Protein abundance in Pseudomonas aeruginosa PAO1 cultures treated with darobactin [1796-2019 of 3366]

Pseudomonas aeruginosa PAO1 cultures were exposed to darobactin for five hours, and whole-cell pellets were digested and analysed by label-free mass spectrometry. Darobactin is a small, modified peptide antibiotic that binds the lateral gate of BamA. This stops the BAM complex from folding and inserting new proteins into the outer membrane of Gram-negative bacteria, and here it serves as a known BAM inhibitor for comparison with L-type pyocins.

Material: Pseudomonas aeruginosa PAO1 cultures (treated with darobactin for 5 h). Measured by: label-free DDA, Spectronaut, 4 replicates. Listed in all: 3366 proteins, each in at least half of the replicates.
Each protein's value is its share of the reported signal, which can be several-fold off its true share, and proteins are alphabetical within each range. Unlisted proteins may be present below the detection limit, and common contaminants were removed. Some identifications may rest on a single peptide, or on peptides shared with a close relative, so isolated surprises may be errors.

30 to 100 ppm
Isocitrate dehydrogenase kinase/phosphatase (aceK); AmbC (ambC); N-acetylmuramoyl-L-alanine amidase (amiB); N-acetylmuramoyl-L-alanine amidase (ampDh2); L-asparaginase I (ansA); Alkaline protease secretion ATP-binding protein AprD (aprD); HTH-type transcriptional regulator ArgR (argR); Geranyl-CoA carboxylase, alpha-subunit (Biotin-containing) (atuF); HTH-type transcriptional regulator BetI (betI); BfmR (bfmR); beta-glucosidase (bglX); cAMP-binding protein A (cbpA); Type III pantothenate kinase (coaX); Two-component response regulator CreB (creB); Methyl-accepting chemotaxis protein CtpL (ctpL); Adenosine 5'-phosphosulfate reductase (cysH); D-amino acid dehydrogenase 2 (dadA2); DesT (desT).
DNA primase (dnaG); Thiol:disulfide interchange protein DsbA (dsbA); tRNA-dihydrouridine synthase B (dusB); Deoxyuridine 5'-triphosphate nucleotidohydrolase (dut); Dihydromonapterin reductase (folM); Response regulator GacA (gacA); histidine kinase (gacS); Glycine betaine monooxygenase oxygenase subunit (gbcA); Glycine dehydrogenase (decarboxylating) 2 (gcvP2); Glutaminase (glsA); Sensor histidine kinase GtrS (gtrS); HTH-type transcriptional regulator HexR (hexR); Flavohemoprotein (hmp); Histidine ammonia-lyase (hutH); Imidazolonepropionase (hutI); 4-diphosphocytidyl-2-C-methyl-D-erythritol kinase (ispE); Catalase HPII (katE); Acyl-homoserine-lactone synthase (lasI).
Delta(1)-pyrroline-2-carboxylate/Delta(1)-piperideine-2-carboxylate reductase (lhpD); Lipid A biosynthesis acyltransferase (lpxL); Methyl-accepting chemotaxis protein McpK (mcpK); DoxX family protein (mexG); Magnesium transporter MgtE (mgtE); Alpha-1,6-rhamnosyltransferase MigA (migA); tRNA modification GTPase MnmE (mnmE); Molybdopterin synthase sulfur carrier subunit (moaD); L-aspartate oxidase (nadB); NalD (nalD); Periplasmic nitrate reductase (napA); nitrate reductase (quinone) (narG); Dihydro-heme d1 dehydrogenase (nirN); Na(+)-translocating NADH-quinone reductase subunit B (nqrB); Endonuclease III (nth); DNA-binding transcriptional regulator NtrC (ntrC); Probable transcriptional regulator (PA0167); SiaC family regulatory phosphoprotein domain-containing protein (PA0170).
Penicillin acylase family protein (PA0305); DUF2059 domain-containing protein (PA0309); DNA-binding protein (PA0319); DUF4426 domain-containing protein (PA0388); Putative pre-16S rRNA nuclease (PA0404); Probable N-acetyltransferase (PA0478); MAPEG family protein (PA0540); 2-amino-4-hydroxy-6-hydroxymethyldihydropteridine pyrophosphokinase (PA0583); SpoVR family protein (PA0586); UPF0229 protein PA0587 (PA0587); Oxygen sensor histidine kinase NreB (PA0600); Probable binding protein component of ABC transporter (PA0604); DUF2157 domain-containing protein (PA0736); Tripartite tricarboxylate transporter substrate binding protein (PA0754); HNH domain-containing protein (PA0820); DSBA-like thioredoxin domain-containing protein (PA0859); EAL domain-containing protein (PA0861); Uncharacterized protein (PA0947).
Probable glycosyl transferase (PA1014); Probable transcriptional regulator (PA1015); Uncharacterized protein (PA1036); Probable outer membrane protein (PA1048); N-acetyltransferase domain-containing protein (PA1062); Peptide deformylase (PA1122); Probable oxidoreductase (PA1137); O-methyltransferase (PA1200); Probable transcriptional regulator (PA1201); Putative quercetin 2,3-dioxygenase PA1205 (PA1205); Probable NAD(P)H dehydrogenase (PA1225); Probable transmembrane sensor (PA1301); YbaK/aminoacyl-tRNA synthetase-associated domain-containing protein (PA1357); Probable short-chain dehydrogenase (PA1470); Phosphohistidine phosphatase SixA (PA1616); Type VI secretion system lipoprotein TssJ (PA1666); N-acetyltransferase domain-containing protein (PA1749); DUF1289 domain-containing protein (PA1788).
Probable binding protein component of ABC transporter (PA1810); Transmembrane protein (PA1825); Uncharacterized protein (PA1913); Cytochrome c domain-containing protein (PA1941); Alcohol dehydrogenase (Zn-dependent) (PA2119); Probable 2-hydroxyacid dehydrogenase (PA2263); ABC transporter substrate-binding protein (PA2328); IraD/Gp25-like domain-containing protein (PA2368); Amidohydrolase 3 domain-containing protein (PA2448); Probable chemotaxis transducer (PA2573); Probable transcriptional regulator (PA2665); Probable quinone oxidoreductase (PA2680); Protein kinase domain-containing protein (PA2727); Uncharacterized protein (PA2728); Probable hydrolase (PA2745); 3-isopropylmalate dehydratase large subunit (PA2756); Transmembrane protein (PA2761); Peptidase C39-like domain-containing protein (PA2778).
Probable two-component response regulator (PA2798); Acyl-CoA thioesterase (PA2801); Probable enoyl-CoA hydratase/isomerase (PA2841); Phospho-2-dehydro-3-deoxyheptonate aldolase (PA2843); DoxX family protein (PA2864); Lipoprotein-releasing ABC transporter permease subunit (PA2986); Lipoprotein-releasing ABC transporter permease subunit (PA2988); Probable soluble lytic transglycosylase (PA3020); FAD-binding PCMH-type domain-containing protein (PA3026); Uncharacterized protein (PA3052); Protein BatD (PA3075); DUF2797 domain-containing protein (PA3084); Bleomycin resistance protein (PA3127); Putative glucose-6-phosphate 1-epimerase (PA3185); Probable permease of ABC sugar transporter (PA3188); Probable sodium:solute symporter (PA3234); Putative quercetin 2,3-dioxygenase PA3240 (PA3240); 3-isopropylmalate dehydratase (PA3289).
RND efflux pump membrane fusion protein barrel-sandwich domain-containing protein (PA3402); NADPH-dependent FMN reductase-like domain-containing protein (PA3446); Probable serine protease (PA3535); Cytochrome b561 bacterial/Ni-hydrogenase domain-containing protein (PA3575); Lipoprotein NlpD/LppB homolog (PA3623); Isocitrate lyase/phosphoenolpyruvate mutase family protein (PA3682); Probable transcriptional regulator (PA3689); Probable transcriptional regulator (PA3699); Probable GMC-type oxidoreductase (PA3710); Probable N-acetylglucosamine-6-phosphate deacetylase (PA3758); MFS transporter (PA3794); GST N-terminal domain-containing protein (PA3852); DUF1302 domain-containing protein (PA3923); Phosphatidic acid phosphatase type 2/haloperoxidase domain-containing protein (PA4011); dTDP-4-dehydrorhamnose reductase (PA4069); Uncharacterized protein PA4219 (PA4219); SPOR domain-containing protein (PA4278); Probable ferredoxin reductase (PA4331).
DUF1513 domain-containing protein (PA4373); Probable Resistance-Nodulation-Cell Division (RND) efflux membrane fusion protein (PA4374); Probable two-component response regulator (PA4381); Probable binding protein component of ABC transporter (PA4502); DUF3015 domain-containing protein (PA4607); Probable oxidoreductase (PA4621); POTRA domain-containing protein (PA4624); TIGR01777 family protein (PA4656); Haem-binding uptake Tiki superfamily ChaN domain-containing protein (PA4705); Probable transcriptional regulator (PA4787); Probable transcriptional regulator (PA4831); Rho termination factor N-terminal domain-containing protein (PA4877); Probable aldehyde dehydrogenase (PA4899); Nudix hydrolase domain-containing protein (PA4916); NAD(P)H quinone oxidoreductase (PA4975); Uncharacterized protein (PA5002); UspA domain-containing protein (PA5027); Peptidase M48 domain-containing protein (PA5047).
Gamma-butyrobetaine hydroxylase-like N-terminal domain-containing protein (PA5055); Poly(3-hydroxyalkanoate) granule-associated protein PhaI (PA5061); Secreted protein (PA5120); Peptidase M23 domain-containing protein (PA5133); Solute-binding protein family 3/N-terminal domain-containing protein (PA5138); Probable iron-containing alcohol dehydrogenase (PA5186); Medium/long-chain acyl-CoA thioesterase YigI (PA5202); Probable transcriptional regulator (PA5218); Probable ATP-binding/permease fusion ABC transporter (PA5231); DUF484 family protein (PA5279); (S)-ureidoglycine aminohydrolase cupin domain-containing protein (PA5314); DUF4124 domain-containing protein (PA5330); DUF4870 domain-containing protein (PA5333); HDOD domain-containing protein (PA5346); Peptidase M23 (PA5363); Probable major facilitator superfamily (MFS) transporter (PA5370); Probable transcriptional regulator (PA5428); Probable coenzyme A transferase (PA5445).
DUF1127 domain-containing protein (PA5446); Glycosyltransferase (PA5455); Class I SAM-dependent methyltransferase (PA5457); Probable metalloprotease (PA5474); Probable transporter (PA5510); Glutamate-1-semialdehyde 2,1-aminomutase (PA5523); Probable MFS dicarboxylate transporter (PA5530); histidine kinase (parS); PelC (pelC); Two-component sensor PhoQ (phoQ); Phosphate-specific transport system accessory protein PhoU homolog (phoU); Heme-transport protein, PhuT (phuT); Phospholipase C, PlcB (plcB); Phosphoenolpyruvate carboxylase (ppc); Peptidyl-prolyl cis-trans isomerase A (ppiA); protein-serine/threonine phosphatase (pppA); Ribosomal protein L11 methyltransferase (prmA); Release factor glutamine methyltransferase (prmC).
dTDP-Rha:alpha-D-Gal-diphosphoundecaprenol alpha-1,3-rhamnosyltransferase (pslC); PslG (pslG); Phosphate import ATP-binding protein PstB (pstB); Sigma factor PvdS (pvdS); Ribose transport protein RbsA (rbsA); ATP-dependent DNA helicase RecG (recG); Single-stranded-DNA-specific exonuclease RecJ (recJ); histidine kinase (retS); Ribonuclease 3 (rnc); Holliday junction branch migration complex subunit RuvB (ruvB); Exodeoxyribonuclease I (sbcB); Protein translocase subunit SecE (secE); tRNA 2-selenouridine synthase (selU); Sarcosine oxidase subunit beta (soxB); Stress response kinase A (srkA); Taurine dioxygenase (tauD); Acyl-CoA thioesterase II (tesB); tRNA (cytidine(34)-2'-O)-methyltransferase (trmL).
Toxin Tse2 (tse2); Probable protein kinase UbiB (ubiB); Probable chorismate pyruvate-lyase (ubiC); Ditrans,polycis-undecaprenyl-diphosphate synthase ((2E,6E)-farnesyl-diphosphate specific) (uppS); USG-1 protein homolog (usg); 3-deoxy-D-manno-octulosonic acid transferase (waaA); Lipopolysaccharide heptosyltransferase 1 (waaC); Protein nucleotidyltransferase YdiU (ydiU).